## Ppm1m – Protein phosphatase 1M in Mus musculus

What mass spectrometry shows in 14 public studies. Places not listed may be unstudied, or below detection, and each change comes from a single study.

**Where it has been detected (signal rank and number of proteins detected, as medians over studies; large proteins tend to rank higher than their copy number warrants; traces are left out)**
bone marrow neutrophils: no. 2400 of 4200 (1 study)
CD8+ T cells: no. 4000 of 7200 (2 studies, 3600 to 4400)
adipose tissue: no. 4500 of 6500 (1 study)
spleen: no. 5200 of 8300 (1 study)
striatum: no. 5400 of 7800 (1 study)
lung: no. 6400 of 9700 (1 study)

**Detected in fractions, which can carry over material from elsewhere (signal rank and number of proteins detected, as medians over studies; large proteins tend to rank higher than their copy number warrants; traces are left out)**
RAW264.7 cells, phagosomes: no. 760 of 2800 (1 study)

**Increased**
spleen of C57BL/6J mice; 4 weeks vs 1 week of age: 4.1-fold (n=10)

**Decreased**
primary B cells from mouse lymph nodes; activated vs naive: 6-fold (n=3)
CD19+ B cells sorted from lymph nodes of adult C57BL/6 mice; LPS and IL-4 (24 h) vs naive: 4.6-fold (n=3)
B cells purified from lymph nodes of adult C57BL/6 mice; anti-CD40 (40 h) vs naive: 4.7-fold (n=3)
B cells purified from lymph nodes of adult C57BL/6 mice; anti-CD40 + IL-4 (40 h) vs naive: 7-fold (n=3)
B cells purified from lymph nodes of adult C57BL/6 mice; anti-IgM (40 h) vs naive: 6-fold (n=3)
B cells purified from lymph nodes of adult C57BL/6 mice; anti-IgM + anti-CD40 (40 h) vs naive: 7.2-fold (n=3); this study has 2 more such comparisons
membrane fraction of bone marrow cells from INR leukemic mice co-cultured with bone marrow endothelial cells; Compound 27 Elovl1 inhibitor (7 days) vs vehicle: 1.8-fold (n=3)
CD8+ T cells from wild-type mice; CD3/CD28 stimulation for 48 h vs not stimulated, Foxk1 knockout: 2-fold (n=4)
MutuDC dendritic cell line from mouse; CpG vs mock: 2.6-fold (n=3)

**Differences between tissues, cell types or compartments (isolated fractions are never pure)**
Mus musculus; pDC vs cDC1: 2-fold lower (n=4)